## LAMTOR5 Late endosomal/lysosomal adaptor and MAPK and MTOR activator 5 in Gallus gallus

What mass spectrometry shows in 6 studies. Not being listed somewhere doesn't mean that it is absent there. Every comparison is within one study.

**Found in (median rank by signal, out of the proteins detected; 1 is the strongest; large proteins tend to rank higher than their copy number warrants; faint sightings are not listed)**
midbrain — #810 of 5800 (1 study)
DT40 cells — #2000 of 6100 (1 study)
liver — #1900 of 5300 (1 study)
brain — #2400 of 6300 (1 study)
bursa of Fabricius (Gallus gallus with Reticuloendotheliosis virus) — #3000 of 5600 (1 study)

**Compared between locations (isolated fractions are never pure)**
migrasomes (collagen) vs cell body, in Gallus gallus embryo cells: 1.9x higher (n=3)
migrasomes (trypsin) vs cell body, in Gallus gallus embryo cells: 1.9x higher (n=2)